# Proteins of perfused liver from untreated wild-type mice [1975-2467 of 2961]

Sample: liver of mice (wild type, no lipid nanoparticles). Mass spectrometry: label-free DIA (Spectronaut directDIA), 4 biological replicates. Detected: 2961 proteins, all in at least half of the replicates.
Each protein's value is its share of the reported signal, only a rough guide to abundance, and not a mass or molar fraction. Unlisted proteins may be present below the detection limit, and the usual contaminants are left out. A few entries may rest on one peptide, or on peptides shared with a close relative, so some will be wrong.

1975. Tom1; 100 ppm
1976. Hdhd5; 100 ppm
1977. Dhx15; 100 ppm
1978. Pitrm1; 100 ppm
1979. Vnn1; 100 ppm
1980. Ubxn1; 100 ppm
1981. Ddx19a; 100 ppm
1982. Ifitm3; 100 ppm
1983. Uap1; 100 ppm
1984. Stom; 100 ppm
1985. Abcf2; 100 ppm
1986. Hnrnpul2; 100 ppm
1987. Lsm6; 100 ppm
1988. Gart; 100 ppm
1989. Atg7; 100 ppm
1990. Sgta; 100 ppm
1991. Tnks1bp1; 100 ppm
1992. RTRAF; 100 ppm
1993. Ykt6; 100 ppm
1994. Glb1; 100 ppm
1995. Zbtb8os; 100 ppm
1996. Manf; 100 ppm
1997. Snrpd1; 100 ppm
1998. Septin11; 100 ppm
1999. Apip; 100 ppm
2000. Eif3h; 100 ppm
2001. Idnk; 100 ppm
2002. Q5EBG8 (Uncharacterized protein C1orf50 homolog); 100 ppm
2003. Mrpl19; 100 ppm
2004. Wbp2; 100 ppm
2005. Tpd52l2; 100 ppm
2006. Abcc6; 100 ppm
2007. Slc25a16; 100 ppm
2008. Slc1a2; 100 ppm
2009. Ufl1; 100 ppm
2010. Rbm14; 100 ppm
2011. Eml2; 100 ppm
2012. Abhd16a; 100 ppm
2013. Slc2a9; 100 ppm
2014. FAM120A; 100 ppm
2015. Clpb; 100 ppm
2016. Abcf1; 100 ppm
2017. Eef1e1; 100 ppm
2018. Slc39a14; 100 ppm
2019. Sf3b3; 100 ppm
2020. Ralb; 100 ppm
2021. Tmem38b; 100 ppm
2022. Cyp7a1; 100 ppm
2023. Pgm2; 100 ppm
2024. Apob; 99 ppm
2025. Arl3; 99 ppm
2026. Shtn1; 99 ppm
2027. Hmox2; 99 ppm
2028. Lrp1; 99 ppm
2029. Marcks; 99 ppm
2030. Pgm3; 99 ppm
2031. Sat2; 99 ppm
2032. Nfu1; 99 ppm
2033. Dnm2; 99 ppm
2034. Ostf1; 99 ppm
2035. Nmi; 98 ppm
2036. Erh; 98 ppm
2037. Coq6; 98 ppm
2038. Ppp2r2a; 98 ppm
2039. Actn1; 98 ppm
2040. Arih2; 98 ppm
2041. Nono; 98 ppm
2042. Metap1; 98 ppm
2043. Nln; 98 ppm
2044. Paqr9; 98 ppm
2045. Cpsf3; 98 ppm
2046. Napg; 98 ppm
2047. Dpm3; 98 ppm
2048. Tomm70; 98 ppm
2049. Ilvbl; 98 ppm
2050. Pex11a; 97 ppm
2051. C4b; 97 ppm
2052. Skic8; 97 ppm
2053. Tspo; 97 ppm
2054. Pex11g; 97 ppm
2055. Cmtm6; 97 ppm
2056. Cul3; 97 ppm
2057. Flot1; 97 ppm
2058. Map2k2; 97 ppm
2059. Hnrnph2; 97 ppm
2060. Fhl1; 97 ppm
2061. Mrpl22; 97 ppm
2062. Cfh; 97 ppm
2063. Emc8; 97 ppm
2064. Lancl1; 97 ppm
2065. Fam234a; 97 ppm
2066. Uba2; 96 ppm
2067. Sbds; 96 ppm
2068. Vwa5a; 96 ppm
2069. Gnai3; 96 ppm
2070. Sirt3; 96 ppm
2071. Kpna6; 95 ppm
2072. Bzw1; 95 ppm
2073. Luc7l; 95 ppm
2074. G3bp2; 95 ppm
2075. Fbxo6; 95 ppm
2076. Mrpl49; 95 ppm
2077. Lgals3bp; 95 ppm
2078. Vim; 95 ppm
2079. Clint1; 95 ppm
2080. Gatd1; 95 ppm
2081. Htra2; 95 ppm
2082. Cdk5rap3; 95 ppm
2083. Ptpmt1; 95 ppm
2084. Tmpo; 95 ppm
2085. Gcn1; 95 ppm
2086. Pef1; 95 ppm
2087. Agk; 94 ppm
2088. Ergic3; 94 ppm
2089. Elovl1; 94 ppm
2090. Mtx2; 94 ppm
2091. Cse1l; 94 ppm
2092. Irf3; 94 ppm
2093. Lamtor3; 94 ppm
2094. Fubp1; 94 ppm
2095. Ifit2; 94 ppm
2096. Psme3; 94 ppm
2097. Sdsl; 94 ppm
2098. Ctnna1; 94 ppm
2099. Atpaf2; 94 ppm
2100. Puf60; 93 ppm
2101. Inpp1; 93 ppm
2102. Prelp; 93 ppm
2103. Mrps22; 93 ppm
2104. Ptrh2; 93 ppm
2105. Pgpep1; 93 ppm
2106. Acox3; 92 ppm
2107. Mrpl10; 92 ppm
2108. Ruvbl1; 92 ppm
2109. Pym1; 92 ppm
2110. Hao2; 92 ppm
2111. Smu1; 92 ppm
2112. P01864 (Ig gamma-2A chain C region secreted form); 92 ppm
2113. Tmed2; 92 ppm
2114. Rhoa; 91 ppm
2115. Itgb1; 91 ppm
2116. Hnrnpa1; 91 ppm
2117. Abhd3; 91 ppm
2118. Atp13a1; 91 ppm
2119. Srr; 91 ppm
2120. Uba5; 91 ppm
2121. Dhtkd1; 91 ppm
2122. Ctnnd1; 91 ppm
2123. Cyp4a12a; 91 ppm
2124. Clptm1; 91 ppm
2125. Snu13; 91 ppm
2126. Ppme1; 91 ppm
2127. Ppox; 91 ppm
2128. Anpep; 91 ppm
2129. Larp1; 90 ppm
2130. Hp; 90 ppm
2131. Tmem258; 90 ppm
2132. Babam2; 90 ppm
2133. Dnajc7; 90 ppm
2134. Parp12; 90 ppm
2135. Bet1; 89 ppm
2136. Sf1; 89 ppm
2137. Rbpms; 89 ppm
2138. Fcsk; 89 ppm
2139. Mocos; 89 ppm
2140. Mocs3; 89 ppm
2141. Sdf2l1; 89 ppm
2142. Dcaf8; 88 ppm
2143. Kdelr1; 88 ppm
2144. Arl6ip1; 88 ppm
2145. Snap47; 88 ppm
2146. Aqp11; 88 ppm
2147. Dbnl; 88 ppm
2148. Ccdc47; 88 ppm
2149. Herpud1; 88 ppm
2150. Naga; 88 ppm
2151. Eif3m; 88 ppm
2152. Ccdc25; 88 ppm
2153. Gfer; 88 ppm
2154. Creld1; 88 ppm
2155. Xpo1; 87 ppm
2156. Dcun1d1; 87 ppm
2157. Sub1; 87 ppm
2158. Alg2; 87 ppm
2159. Rab5b; 87 ppm
2160. Abcc2; 87 ppm
2161. Slc16a7; 87 ppm
2162. Cul1; 87 ppm
2163. Slc25a12; 86 ppm
2164. Ccdc22; 86 ppm
2165. Ptpn11; 86 ppm
2166. Mrps9; 86 ppm
2167. Tardbp; 86 ppm
2168. Ttll12; 86 ppm
2169. Ptgs1; 86 ppm
2170. Matr3; 86 ppm
2171. S100a13; 86 ppm
2172. Mrps15; 86 ppm
2173. Bcas2; 85 ppm
2174. Mpv17; 85 ppm
2175. Sgk2; 85 ppm
2176. Snap23; 85 ppm
2177. Atp6v1e1; 85 ppm
2178. Tmem176b; 85 ppm
2179. Mboat7; 85 ppm
2180. Phkg2; 85 ppm
2181. Nutf2; 85 ppm
2182. Ctsa; 85 ppm
2183. Hnf4a; 85 ppm
2184. Rtn4ip1; 85 ppm
2185. Pex19; 85 ppm
2186. Mcee; 84 ppm
2187. Ube2g1; 84 ppm
2188. Plaa; 84 ppm
2189. Armc1; 84 ppm
2190. Ttc39c; 84 ppm
2191. Vps28; 84 ppm
2192. B3galt1; 84 ppm
2193. Eif4e; 84 ppm
2194. Tprkb; 83 ppm
2195. Eea1; 83 ppm
2196. Bcap31; 83 ppm
2197. Flna; 83 ppm
2198. Grb2; 83 ppm
2199. Fam98b; 83 ppm
2200. Mtor; 83 ppm
2201. Tapbp; 83 ppm
2202. Emc10; 83 ppm
2203. Ptges2; 82 ppm
2204. Caprin1; 82 ppm
2205. Mrps17; 82 ppm
2206. Ppp1r21; 82 ppm
2207. H1-5; 82 ppm
2208. Chmp2a; 82 ppm
2209. Dync1i2; 82 ppm
2210. Lyrm4; 82 ppm
2211. Cxadr; 82 ppm
2212. Bola1; 81 ppm
2213. Mylk; 81 ppm
2214. Pir; 81 ppm
2215. Steap4; 81 ppm
2216. Golt1a; 80 ppm
2217. Iscu; 80 ppm
2218. Nhlrc2; 80 ppm
2219. Eloc; 80 ppm
2220. Nt5c2; 80 ppm
2221. Tspan31; 80 ppm
2222. Gas2; 80 ppm
2223. Anks3; 80 ppm
2224. Nubpl; 80 ppm
2225. Nmt1; 80 ppm
2226. Hdhd2; 80 ppm
2227. Csrp3; 80 ppm
2228. Stat3; 80 ppm
2229. Bag6; 80 ppm
2230. Mgat1; 80 ppm
2231. Rnaset2a/Rnaset2b; 79 ppm
2232. Mrrf; 79 ppm
2233. Top1; 79 ppm
2234. Csnk2a1; 79 ppm
2235. Rigi; 79 ppm
2236. Efl1; 79 ppm
2237. Cab39; 79 ppm
2238. Flot2; 79 ppm
2239. Eps15l1; 79 ppm
2240. Rab8a; 79 ppm
2241. Prkag1; 78 ppm
2242. Epb41; 78 ppm
2243. Nnmt; 78 ppm
2244. Scarb1; 78 ppm
2245. Isyna1; 78 ppm
2246. Rchy1; 78 ppm
2247. Casp7; 78 ppm
2248. Vamp8; 78 ppm
2249. Acin1; 78 ppm
2250. Plbd2; 78 ppm
2251. Pex14; 78 ppm
2252. Dcakd; 78 ppm
2253. Itga1; 78 ppm
2254. Ythdf3; 77 ppm
2255. Sirt2; 77 ppm
2256. Slc25a23; 77 ppm
2257. Osbp; 77 ppm
2258. Ccdc124; 77 ppm
2259. Sec23ip; 77 ppm
2260. Yars2; 77 ppm
2261. Bag3; 77 ppm
2262. Ptdss1; 77 ppm
2263. Hspa4l; 77 ppm
2264. Egfr; 77 ppm
2265. Sec16a; 77 ppm
2266. Gjb1; 77 ppm
2267. Dguok; 77 ppm
2268. Zmpste24; 77 ppm
2269. Vps25; 77 ppm
2270. Cisd3; 77 ppm
2271. Mrpl13; 76 ppm
2272. Fxr1; 76 ppm
2273. Lsr; 76 ppm
2274. Ipo7; 76 ppm
2275. Lgals8; 76 ppm
2276. Apoa4; 76 ppm
2277. Gfm2; 76 ppm
2278. Hnrnpl; 76 ppm
2279. Phka2; 76 ppm
2280. Palld; 76 ppm
2281. Gltpd2; 76 ppm
2282. Igbp1; 76 ppm
2283. Them4; 76 ppm
2284. Mtnd4; 76 ppm
2285. Nrdc; 76 ppm
2286. Gar1; 76 ppm
2287. Lnpk; 76 ppm
2288. Magoh/Magohb; 75 ppm
2289. Mug2; 75 ppm
2290. Ctnnb1; 75 ppm
2291. Trim25; 75 ppm
2292. Xpo7; 75 ppm
2293. Klc4; 75 ppm
2294. Slco1a1; 75 ppm
2295. Nedd4; 75 ppm
2296. Fam98a; 75 ppm
2297. Bax; 75 ppm
2298. Lmf2; 75 ppm
2299. Nudcd1; 75 ppm
2300. Rfk; 74 ppm
2301. Dap3; 74 ppm
2302. Bccip; 74 ppm
2303. Pin4; 74 ppm
2304. Cp; 74 ppm
2305. Hikeshi; 74 ppm
2306. F2; 74 ppm
2307. Rhog; 74 ppm
2308. Ppp5c; 73 ppm
2309. Serpina3m; 73 ppm
2310. Pdxdc1; 73 ppm
2311. Prpf19; 73 ppm
2312. Nudt21; 73 ppm
2313. Cobll1; 73 ppm
2314. Aspscr1; 73 ppm
2315. Vti1b; 73 ppm
2316. Coq5; 73 ppm
2317. Sod3; 73 ppm
2318. Pex16; 73 ppm
2319. Ago2/Ago1; 72 ppm
2320. Nsun2; 72 ppm
2321. S100a1; 72 ppm
2322. Scfd1; 72 ppm
2323. Ece1; 72 ppm
2324. Drg1; 72 ppm
2325. Kif5b; 72 ppm
2326. Tbl2; 71 ppm
2327. Cad; 71 ppm
2328. Abcb10; 71 ppm
2329. Phkb; 71 ppm
2330. Sel1l; 71 ppm
2331. mt-Co3; 71 ppm
2332. Yif1b; 71 ppm
2333. Agt; 71 ppm
2334. Vamp7; 71 ppm
2335. Cyfip1; 71 ppm
2336. Crls1; 71 ppm
2337. Rbm8a; 71 ppm
2338. Ciao2b; 70 ppm
2339. Esyt1; 70 ppm
2340. Grb7; 70 ppm
2341. Wdr91; 70 ppm
2342. Dpp9; 70 ppm
2343. Ddx17; 70 ppm
2344. P01631 (Ig kappa chain V-II region 26-10); 70 ppm
2345. Ebpl; 70 ppm
2346. Ppp6c; 70 ppm
2347. Ankfy1; 70 ppm
2348. Cfb; 69 ppm
2349. Eif4b; 69 ppm
2350. Akap1; 69 ppm
2351. Ap3d1; 69 ppm
2352. Mrps30; 69 ppm
2353. Luc7l2; 69 ppm
2354. Nif3l1; 69 ppm
2355. Atp6v1c1; 69 ppm
2356. Fn3krp; 69 ppm
2357. Txndc15; 69 ppm
2358. Pex11b; 69 ppm
2359. Cmpk2; 68 ppm
2360. Inhca; 68 ppm
2361. Mapk14; 68 ppm
2362. Pnpla8; 68 ppm
2363. Hsdl1; 68 ppm
2364. Dgat1; 68 ppm
2365. Ppp2r5a; 68 ppm
2366. Hmgn5; 68 ppm
2367. Tcea1; 68 ppm
2368. Chordc1; 68 ppm
2369. Cyp39a1; 68 ppm
2370. Epn1; 68 ppm
2371. Pnpt1; 68 ppm
2372. Pon2; 68 ppm
2373. Dpagt1; 68 ppm
2374. Dlg1; 68 ppm
2375. Pla2g12b; 67 ppm
2376. Usp9x; 67 ppm
2377. Rela; 67 ppm
2378. Sh3bgrl2; 67 ppm
2379. Slc31a1; 67 ppm
2380. Sqstm1; 67 ppm
2381. Coa3; 67 ppm
2382. Larp4; 67 ppm
2383. Rbmxl1; 67 ppm
2384. Cnbp; 67 ppm
2385. Cyp20a1; 66 ppm
2386. Acbd3; 66 ppm
2387. Sptbn1; 66 ppm
2388. Mpi; 66 ppm
2389. Mix23; 66 ppm
2390. Mvd; 66 ppm
2391. Ipo5; 66 ppm
2392. Rbks; 66 ppm
2393. Mrps2; 66 ppm
2394. Itih4; 66 ppm
2395. Hsph1; 66 ppm
2396. Uap1l1; 66 ppm
2397. C4bpa; 65 ppm
2398. Crkl; 65 ppm
2399. Mipep; 65 ppm
2400. Prkra; 65 ppm
2401. Kdelr2; 65 ppm
2402. Srd5a1; 65 ppm
2403. Casp8; 65 ppm
2404. Ssbp1; 64 ppm
2405. Insr; 64 ppm
2406. Ccar2; 64 ppm
2407. Sdhaf1; 64 ppm
2408. Tiprl; 64 ppm
2409. Tgtp2/Tgtp1; 64 ppm
2410. Serpind1; 64 ppm
2411. Rars2; 63 ppm
2412. Stat1; 63 ppm
2413. B2m; 63 ppm
2414. Pepd; 63 ppm
2415. Pex1; 63 ppm
2416. Pex6; 63 ppm
2417. Ndufaf7; 63 ppm
2418. Ank3; 63 ppm
2419. Sf3a3; 63 ppm
2420. Rangap1; 63 ppm
2421. Slc35f6; 62 ppm
2422. Ubap2l; 62 ppm
2423. Polr2h; 62 ppm
2424. Ptpn6; 62 ppm
2425. Srpra; 62 ppm
2426. Gfpt1; 62 ppm
2427. Slc39a7; 62 ppm
2428. Usp4; 62 ppm
2429. Lrrc47; 62 ppm
2430. Ap3m1; 62 ppm
2431. Srrt; 62 ppm
2432. Capn1; 62 ppm
2433. Xpnpep3; 61 ppm
2434. Ddrgk1; 61 ppm
2435. Nt5c3a; 61 ppm
2436. Ube4a; 61 ppm
2437. Fn1; 61 ppm
2438. Dsg2; 61 ppm
2439. G6pdx; 61 ppm
2440. Abraxas2; 61 ppm
2441. Dync1li2; 61 ppm
2442. Bcs1l; 60 ppm
2443. Fmo4; 60 ppm
2444. Baiap2; 60 ppm
2445. Abcb8; 60 ppm
2446. Epb41l2; 60 ppm
2447. Oas1a; 60 ppm
2448. Acmsd; 60 ppm
2449. Vbp1; 60 ppm
2450. Stau1; 59 ppm
2451. Cul2; 59 ppm
2452. Zc3hav1; 59 ppm
2453. Celf1; 59 ppm
2454. Lcat; 59 ppm
2455. Rab4b; 59 ppm
2456. Slmap; 58 ppm
2457. Cd38; 58 ppm
2458. Ero1a; 58 ppm
2459. Mob1b/Mob1a; 58 ppm
2460. Rragc; 58 ppm
2461. Gosr2; 58 ppm
2462. Pcmt1; 58 ppm
2463. Abhd15; 57 ppm
2464. Golga2; 57 ppm
2465. Eng; 57 ppm
2466. Lsm12; 57 ppm
2467. Stat2; 57 ppm